**Uncharacterized protein (ITIH3) in Canis lupus**

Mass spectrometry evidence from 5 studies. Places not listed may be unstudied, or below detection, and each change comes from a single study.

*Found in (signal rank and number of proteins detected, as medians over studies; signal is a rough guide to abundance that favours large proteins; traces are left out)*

• blood plasma | rank 110 of 220 (1 study)
• cerebrospinal fluid | rank 500 of 1000 (1 study)
• mammary tumor | rank 1300 of 2000 (1 study)

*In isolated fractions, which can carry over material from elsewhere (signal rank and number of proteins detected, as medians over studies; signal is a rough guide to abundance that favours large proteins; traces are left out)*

• blood serum, depleted of abundant proteins | rank 19 of 370 (1 study)
• cerebrospinal fluid, extracellular vesicles | rank 230 of 1300 (1 study)
• cerebrospinal fluid, SEC fraction 4 | rank 280 of 1100 (1 study)

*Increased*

• serum of domestic dogs; uncomplicated babesiosis vs healthy: 1.5-fold (n=18)
• serum of domestic dogs; complicated babesiosis vs healthy: 1.5-fold (n=14)

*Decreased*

• albumin-depleted serum of dogs with precursor-targeted immune-mediated anemia; after splenectomy vs before splenectomy: 3.8-fold (n=4)

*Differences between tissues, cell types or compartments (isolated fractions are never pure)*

• pooled cerebrospinal fluid from dogs; SEC fraction 3 (EV-enriched) vs intact CSF: 5.7-fold higher (n=3)
• pooled cerebrospinal fluid from dogs; SEC fraction 3 vs SEC fraction 5: 4.8-fold higher (n=3)